## Hydantoin-5-propionic acid

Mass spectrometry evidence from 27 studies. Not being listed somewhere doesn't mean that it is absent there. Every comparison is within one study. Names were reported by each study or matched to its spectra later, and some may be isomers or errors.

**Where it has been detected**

* blood plasma (Homo sapiens) | 10 studies
* blood serum (Homo sapiens) | 3 studies
* urine (Homo sapiens) | 3 studies
* blood serum (Mus musculus) | 3 studies
* feces (Homo sapiens) | 2 studies
* blood plasma (Mus musculus) | 2 studies
* blood serum (Homo sapiens with Plasmodium falciparum) | 1 study
* lymphoblastoid cells (Homo sapiens) | 1 study
* blood serum (Macaca fascicularis) | 1 study
* hepatic portal vein serum (Macaca fascicularis) | 1 study
* bone marrow (Mus musculus) | 1 study
* blood plasma (Mus musculus with Plasmodium chabaudi) | 1 study
* cecal contents (Mus musculus) | 1 study
* blood plasma (Rattus norvegicus) | 1 study
* feces (microbial community with Homo sapiens) | 1 study

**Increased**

* obesity without neuropathy vs lean controls, in blood plasma of obese adults vs blood plasma of lean adults without neuropathy: 2.1-fold (n=43)
* obese with neuropathy vs lean controls, in blood plasma of obese adults vs blood plasma of lean adults without neuropathy: 2.3-fold (n=43)
* high-dose glucagon vs placebo, both at 71 h of infusion, in blood plasma of healthy adults with overweight or obesity: 1.7-fold (n=10)
* Plasmodium falciparum malaria vs before infection, in serum of children: 3.7-fold (n=99)

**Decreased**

* amoxicillin vs vehicle, in luminal contents of the colon of C57BL/6 mice: 1.8-fold (n=5)